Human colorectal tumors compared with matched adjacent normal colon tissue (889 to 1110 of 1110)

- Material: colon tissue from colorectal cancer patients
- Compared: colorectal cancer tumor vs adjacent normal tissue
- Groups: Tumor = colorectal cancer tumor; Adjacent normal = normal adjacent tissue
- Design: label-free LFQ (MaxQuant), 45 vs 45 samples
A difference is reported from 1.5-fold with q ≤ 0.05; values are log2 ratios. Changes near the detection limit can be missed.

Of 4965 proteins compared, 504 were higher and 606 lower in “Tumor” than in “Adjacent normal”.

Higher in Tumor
gene	protein name	log2 ratio	q
ADAR	Double-stranded RNA-specific adenosine deaminase	+0.6	3e-11
DHCR7	7-dehydrocholesterol reductase	+0.6	0.0004
LPGAT1	Acyl-CoA:lysophosphatidylglycerol acyltransferase 1	+0.6	0.01
NOP56	Nucleolar protein 56	+0.6	7e-10
RANBP2	E3 SUMO-protein ligase RanBP2	+0.6	1e-08
S100A11	Protein S100-A11	+0.6	7e-09
OTUD6B	Deubiquitinase OTUD6B	+0.6	0.04
SRSF5	Serine/arginine-rich splicing factor 5	+0.6	2e-05
PRPF4	U4/U6 small nuclear ribonucleoprotein Prp4	+0.6	3e-10
EMD	Emerin	+0.6	3e-07
SORD	Sorbitol dehydrogenase	+0.6	5e-11
RPS19	Small ribosomal subunit protein eS19	+0.6	5e-11
SRSF4	Serine/arginine-rich splicing factor 4	+0.6	7e-07
SUPT16H	FACT complex subunit SPT16	+0.6	1e-10
DNAJA1	DnaJ homolog subfamily A member 1	+0.6	1e-11
HMGB2	High mobility group protein B2	+0.6	7e-07
RPS5	Small ribosomal subunit protein uS7	+0.6	1e-10
SSRP1	FACT complex subunit SSRP1	+0.6	8e-09
YME1L1	ATP-dependent zinc metalloprotease YME1L1	+0.6	6e-05
COMT	Catechol O-methyltransferase	+0.6	6e-07
UBFD1	Ubiquitin domain-containing protein UBFD1	+0.6	0.002
SUPT6H	Transcription elongation factor SPT6	+0.6	1e-05
IPO7	Importin-7	+0.6	7e-12
ACIN1	Apoptotic chromatin condensation inducer in the nucleus	+0.6	4e-12
TAMM41	Phosphatidate cytidylyltransferase, mitochondrial	+0.6	0.02
TSR1	Pre-rRNA-processing protein TSR1 homolog	+0.6	0.0003
GTF3C2	General transcription factor 3C polypeptide 2	+0.6	0.01
HSP90AB4P	Putative heat shock protein HSP 90-beta 4	+0.6	6e-07
BTF3	Transcription factor BTF3	+0.6	1e-07
CSTF1	Cleavage stimulation factor subunit 1	+0.6	8e-07
RPS17	Small ribosomal subunit protein eS17	+0.6	1e-11
GART	Trifunctional purine biosynthetic protein adenosine-3	+0.6	4e-11
UTP15	U3 small nucleolar RNA-associated protein 15 homolog	+0.6	0.002
DHCR24	Delta(24)-sterol reductase	+0.6	0.0004
EXOSC2	Exosome complex component RRP4	+0.6	6e-10
PTPMT1	Phosphatidylglycerophosphatase and protein-tyrosine phosphatase 1	+0.6	0.006
PHC2	Polyhomeotic-like protein 2	+0.6	0.004
RANGAP1	Ran GTPase-activating protein 1	+0.6	2e-13
COA7	Cytochrome c oxidase assembly factor 7	+0.6	0.004
PRMT1	Protein arginine N-methyltransferase 1	+0.6	2e-10
TMSB10	Thymosin beta-10	+0.6	3e-06
EIF2S3/EIF2S3B	Eukaryotic translation initiation factor 2 subunit 3	+0.6	3e-13
LBR	Delta(14)-sterol reductase LBR	+0.6	1e-08
CAPRIN1	Caprin-1	+0.6	6e-11
RANBP1	Ran-specific GTPase-activating protein	+0.6	4e-08
NCBP1	Nuclear cap-binding protein subunit 1	+0.6	8e-09
NUP54	Nucleoporin p54	+0.6	9e-13
IPO5	Importin-5	+0.6	4e-11
ISCU	Iron-sulfur cluster assembly enzyme ISCU	+0.6	8e-05
CDK11A	Cyclin-dependent kinase 11A	+0.6	2e-09
HEATR3	HEAT repeat-containing protein 3	+0.6	3e-05
GLUL	Glutamine synthetase	+0.6	4e-05
PRPF40A	Pre-mRNA-processing factor 40 homolog A	+0.6	5e-10
EIF2AK2	Interferon-induced, double-stranded RNA-activated protein kinase	+0.6	6e-09
TRA2B	Transformer-2 protein homolog beta	+0.6	7e-10
GNPNAT1	Glucosamine 6-phosphate N-acetyltransferase	+0.6	3e-06
XRN2	5'-3' exoribonuclease 2	+0.6	8e-07
TRIP6	Thyroid receptor-interacting protein 6	+0.6	0.009
HNRNPDL	Heterogeneous nuclear ribonucleoprotein D-like	+0.6	6e-10
MRPS31	Small ribosomal subunit protein mS31	+0.6	2e-09

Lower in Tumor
gene	description	log2 ratio	q
VCL	Vinculin	-0.7	1e-09
TPP1	Tripeptidyl-peptidase 1	-0.7	5e-08
NDUFB5	NADH dehydrogenase [ubiquinone] 1 beta subcomplex subunit 5, mitochondrial	-0.7	2e-06
HADH	Hydroxyacyl-coenzyme A dehydrogenase, mitochondrial	-0.7	4e-10
SQOR	Sulfide:quinone oxidoreductase, mitochondrial	-0.7	3e-08
TPM1	Tropomyosin alpha-1 chain	-0.7	9e-07
ITM2B	Integral membrane protein 2B	-0.7	0.02
ME2	NAD-dependent malic enzyme, mitochondrial	-0.7	5e-07
ACE	Angiotensin-converting enzyme	-0.7	0.02
CYBRD1	Plasma membrane ascorbate-dependent reductase CYBRD1	-0.7	0.02
CHST5	Carbohydrate sulfotransferase 5	-0.7	0.02
SAA4	Serum amyloid A-4 protein	-0.7	4e-06
NDUFA7	NADH dehydrogenase [ubiquinone] 1 alpha subcomplex subunit 7	-0.7	0.0002
ATP5F1A	ATP synthase F(1) complex subunit alpha, mitochondrial	-0.7	7e-13
ATP5F1B	ATP synthase F(1) complex subunit beta, mitochondrial	-0.7	3e-12
CYGB	Cytoglobin	-0.7	8e-09
ELMO1	Engulfment and cell motility protein 1	-0.7	5e-06
COX7A2	Cytochrome c oxidase subunit 7A2, mitochondrial	-0.7	7e-06
AGR3	Anterior gradient protein 3	-0.7	0.0002
ITIH4	Inter-alpha-trypsin inhibitor heavy chain H4	-0.7	1e-06
NANS	N-acetylneuraminate-9-phosphate synthase	-0.7	3e-08
CFI	Complement factor I	-0.7	3e-06
HYI	Putative hydroxypyruvate isomerase	-0.7	0.0001
IGHA1	Immunoglobulin heavy constant alpha 1	-0.7	3e-05
NIT1	Deaminated glutathione amidase	-0.7	2e-12
ANO10	Anoctamin-10	-0.7	5e-10
AHCYL1	S-adenosylhomocysteine hydrolase-like protein 1	-0.7	7e-08
ACADVL	Very long-chain specific acyl-CoA dehydrogenase, mitochondrial	-0.7	3e-09
IGHM	Immunoglobulin heavy constant mu	-0.7	1e-06
MT-ND4	NADH-ubiquinone oxidoreductase chain 4	-0.7	1e-08
ITM2C	Integral membrane protein 2C	-0.7	4e-05
P2RX4	P2X purinoceptor 4	-0.7	3e-06
MPC2	Mitochondrial pyruvate carrier 2	-0.7	1e-08
APPL2	DCC-interacting protein 13-beta	-0.7	9e-08
SNTB2	Beta-2-syntrophin	-0.7	3e-08
HIGD1A/HIGD1C	HIG1 domain family member 1A, mitochondrial	-0.7	3e-06
ATP5MG	ATP synthase F(0) complex subunit g, mitochondrial	-0.7	1e-09
CAMK2D	Calcium/calmodulin-dependent protein kinase type II subunit delta	-0.7	3e-10
CD14	Monocyte differentiation antigen CD14	-0.7	4e-07
BLVRB	Flavin reductase (NADPH)	-0.7	9e-08
COX5B	Cytochrome c oxidase subunit 5B, mitochondrial	-0.7	1e-07
RAP1GAP2	Rap1 GTPase-activating protein 2	-0.7	0.02
HEXA	Beta-hexosaminidase subunit alpha	-0.7	7e-10
ACAD8	Isobutyryl-CoA dehydrogenase, mitochondrial	-0.7	1e-07
S100A14	Protein S100-A14	-0.7	0.0003
BDH1	D-beta-hydroxybutyrate dehydrogenase, mitochondrial	-0.7	1e-05
HADHA	Trifunctional enzyme subunit alpha, mitochondrial	-0.7	1e-11
MAN2B1	Lysosomal alpha-mannosidase	-0.7	4e-09
HELZ2	3'-5' exoribonuclease HELZ2	-0.7	0.0009
NPTN	Neuroplastin	-0.7	5e-11
DPYSL2	Dihydropyrimidinase-related protein 2	-0.7	2e-10
CKMT1A	Creatine kinase U-type, mitochondrial	-0.7	2e-05
CYP27A1	Sterol 26-hydroxylase, mitochondrial	-0.7	0.0007
CLU	Clusterin	-0.7	0.0002
PGLYRP2	N-acetylmuramoyl-L-alanine amidase	-0.7	1e-06
PCCB	Propionyl-CoA carboxylase beta chain, mitochondrial	-0.7	1e-06
AGL	Glycogen debranching enzyme	-0.7	2e-11
GHDC	GH3 domain-containing protein	-0.7	2e-05
PRKG1	cGMP-dependent protein kinase 1	-0.7	5e-07
ACOT11	Acyl-coenzyme A thioesterase 11	-0.6	1e-05
PCK2	Phosphoenolpyruvate carboxykinase [GTP], mitochondrial	-0.6	3e-05
ABO	Histo-blood group ABO system transferase	-0.6	0.002
SPTA1	Spectrin alpha chain, erythrocytic 1	-0.6	0.002
C3	Complement C3	-0.6	6e-07
SLC44A2	Choline transporter-like protein 2	-0.6	1e-08
IGLV6-57	Immunoglobulin lambda variable 6-57	-0.6	0.01
MT-ATP8	ATP synthase F(0) complex subunit 8	-0.6	5e-07
HSD17B11	Estradiol 17-beta-dehydrogenase 11	-0.6	5e-08
SLC25A4	ADP/ATP translocase 1	-0.6	6e-07
PARVA	Alpha-parvin	-0.6	2e-07
ACADSB	Short/branched chain specific acyl-CoA dehydrogenase, mitochondrial	-0.6	1e-05
NADSYN1	Glutamine-dependent NAD(+) synthetase	-0.6	2e-06
SLC25A11	Mitochondrial 2-oxoglutarate/malate carrier protein	-0.6	9e-11
LGALS3	Galectin-3	-0.6	6e-07
FUCA2	Plasma alpha-L-fucosidase	-0.6	4e-07
VILL	Villin-like protein	-0.6	5e-05
ACP5	Tartrate-resistant acid phosphatase type 5	-0.6	0.009
TMEM120A	Transmembrane protein 120A	-0.6	7e-08
ADD3	Gamma-adducin	-0.6	4e-09
ANXA6	Annexin A6	-0.6	2e-08
SMPD4	Sphingomyelin phosphodiesterase 4	-0.6	0.0004
PLCG2	1-phosphatidylinositol 4,5-bisphosphate phosphodiesterase gamma-2	-0.6	8e-06
DDX55	ATP-dependent RNA helicase DDX55	-0.6	0.007
GNAI1	Guanine nucleotide-binding protein G(i) subunit alpha-1	-0.6	0.0002
UQCRB	Cytochrome b-c1 complex subunit 7	-0.6	2e-10
RGS10	Regulator of G-protein signaling 10	-0.6	5e-08
TST	Thiosulfate sulfurtransferase	-0.6	6e-05
GIMAP1	GTPase IMAP family member 1	-0.6	1e-05
COX5A	Cytochrome c oxidase subunit 5A, mitochondrial	-0.6	5e-09
GM2A	Ganglioside GM2 activator	-0.6	7e-07
GALT	Galactose-1-phosphate uridylyltransferase	-0.6	3e-10
IMPA1	Inositol monophosphatase 1	-0.6	1e-09
ISCA2	Iron-sulfur cluster assembly 2 homolog, mitochondrial	-0.6	0.0001
IVD	Isovaleryl-CoA dehydrogenase, mitochondrial	-0.6	6e-06
ANXA5	Annexin A5	-0.6	5e-08
IGHV4-34/IGHV4-30-4/IGHV4-61/…	Immunoglobulin heavy variable 4-34	-0.6	0.0005
SERPINC1	Antithrombin-III	-0.6	7e-08
AMBP	Protein AMBP	-0.6	5e-06
RDX	Radixin	-0.6	2e-06
CHL1	Neural cell adhesion molecule L1-like protein	-0.6	0.02
GNAS	Guanine nucleotide-binding protein G(s) subunit alpha isoforms short	-0.6	6e-11
BCAT2	Branched-chain-amino-acid aminotransferase, mitochondrial	-0.6	3e-08
DOP1B	Protein DOP1B	-0.6	2e-07
ATP5MK	ATP synthase F(0) complex subunit k, mitochondrial	-0.6	7e-08
NDUFV3	NADH dehydrogenase [ubiquinone] flavoprotein 3, mitochondrial	-0.6	0.0002
APOE	Apolipoprotein E	-0.6	5e-06
GNE	Bifunctional UDP-N-acetylglucosamine 2-epimerase/N-acetylmannosamine kinase	-0.6	0.004
ADD1	Alpha-adducin	-0.6	4e-13
MPP1	55 kDa erythrocyte membrane protein	-0.6	3e-07
PACSIN2	Protein kinase C and casein kinase substrate in neurons protein 2	-0.6	2e-11
SLC4A1	Band 3 anion transport protein	-0.6	0.0002
GALM	Galactose mutarotase	-0.6	3e-07
HBD	Hemoglobin subunit delta	-0.6	6e-06
ABHD14B	Putative protein-lysine deacylase ABHD14B	-0.6	6e-06
RNASE4	Ribonuclease 4	-0.6	0.03
PHLDB1	Pleckstrin homology-like domain family B member 1	-0.6	2e-07
HADHB	Trifunctional enzyme subunit beta, mitochondrial	-0.6	1e-10
NDUFA3	NADH dehydrogenase [ubiquinone] 1 alpha subcomplex subunit 3	-0.6	6e-06
CLDN7	Claudin-7	-0.6	4e-05
ISOC1	Isochorismatase domain-containing protein 1	-0.6	5e-12
SSH3	Protein phosphatase Slingshot homolog 3	-0.6	3e-08
CASP7	Caspase-7	-0.6	0.0002
HDHD2	Haloacid dehalogenase-like hydrolase domain-containing protein 2	-0.6	3e-09
APOL1	Apolipoprotein L1	-0.6	0.04
PLCD3	1-phosphatidylinositol 4,5-bisphosphate phosphodiesterase delta-3	-0.6	7e-05
CYP2J2	Cytochrome P450 2J2	-0.6	0.004
MYL1/MYL3	Myosin light chain 1/3, skeletal muscle isoform	-0.6	0.0003
COX7C	Cytochrome c oxidase subunit 7C, mitochondrial	-0.6	0.03
ATP5MF	ATP synthase F(0) complex subunit f, mitochondrial	-0.6	2e-08
IGKV1D-39/IGKV1-39	Immunoglobulin kappa variable 1D-39	-0.6	2e-05
CDHR5	Cadherin-related family member 5	-0.6	0.0002
ACP2	Lysosomal acid phosphatase	-0.6	2e-10
IGHV5-51	Immunoglobulin heavy variable 5-51	-0.6	0.004
CLYBL	Citramalyl-CoA lyase, mitochondrial	-0.6	4e-07
CCNB3	G2/mitotic-specific cyclin-B3	-0.6	0.004
PRKCA	Protein kinase C alpha type	-0.6	8e-07
SDHB	Succinate dehydrogenase [ubiquinone] iron-sulfur subunit, mitochondrial	-0.6	3e-10
PEBP1	Phosphatidylethanolamine-binding protein 1	-0.6	2e-13
LXN	Latexin	-0.6	1e-06
VWF	von Willebrand factor	-0.6	1e-05
APOA2	Apolipoprotein A-II	-0.6	1e-05
NDUFS4	NADH dehydrogenase [ubiquinone] iron-sulfur protein 4, mitochondrial	-0.6	7e-07
ACOX1	Peroxisomal acyl-coenzyme A oxidase 1	-0.6	1e-05
FAH	Fumarylacetoacetase	-0.6	1e-09
UAP1	UDP-N-acetylhexosamine pyrophosphorylase	-0.6	7e-10
NDUFB7	NADH dehydrogenase [ubiquinone] 1 beta subcomplex subunit 7	-0.6	0.0003
ACOT1	Acyl-coenzyme A thioesterase 1	-0.6	5e-07
HMGN5	High mobility group nucleosome-binding domain-containing protein 5	-0.6	0.006
CD9	CD9 antigen	-0.6	1e-08
GNAQ	Guanine nucleotide-binding protein G(q) subunit alpha	-0.6	1e-10
HNMT	Histamine N-methyltransferase	-0.6	6e-10
MFAP4	Microfibril-associated glycoprotein 4	-0.6	0.002
APOB	Apolipoprotein B-100	-0.6	9e-06
ANK1	Ankyrin-1	-0.6	0.003
MTM1	Myotubularin	-0.6	3e-07
NAGA	Alpha-N-acetylgalactosaminidase	-0.6	5e-07
GNB1	Guanine nucleotide-binding protein G(I)/G(S)/G(T) subunit beta-1	-0.6	4e-14
AAMDC	Mth938 domain-containing protein	-0.6	2e-06
APOD	Apolipoprotein D	-0.6	7e-05
KRAS	GTPase KRas	-0.6	9e-12
GSTZ1	Maleylacetoacetate isomerase	-0.6	5e-06
SCG2	Secretogranin-2	-0.6	0.01